## CCDC93 Coiled-coil domain-containing protein 93, Sus scrofa

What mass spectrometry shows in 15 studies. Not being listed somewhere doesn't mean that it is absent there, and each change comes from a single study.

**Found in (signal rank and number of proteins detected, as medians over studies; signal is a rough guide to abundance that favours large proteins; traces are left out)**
lung  rank 810 of 6100 (1 study)
kidney  rank 1100 of 3300 (1 study)
anterior pituitary cells  rank 1600 of 6400 (1 study)
endometrium  rank 1400 of 5100 (1 study)
left ventricle  rank 1700 of 5000 (1 study)
left atrium  rank 2000 of 5200 (1 study)
right ventricle  rank 2000 of 5000 (1 study)
right atrium  rank 2100 of 5200 (1 study)
pituitary gland  rank 2300 of 6400 (1 study)
lung  rank 2200 of 4600 (1 study)
caudate nucleus  rank 2400 of 5100 (1 study)
liver  rank 2600 of 5600 (1 study)
pancreatic ductal organoids  rank 3200 of 8300 (1 study)
cerebral cortex  rank 2400 of 4600 (1 study)
heart left ventricle  rank 2100 of 3500 (1 study)
duodenum  rank 2100 of 3500 (1 study)
pancreas  rank 3000 of 6500 (2 studies, 2500 to 3500)
granulosa cells  rank 2800 of 4300 (1 study)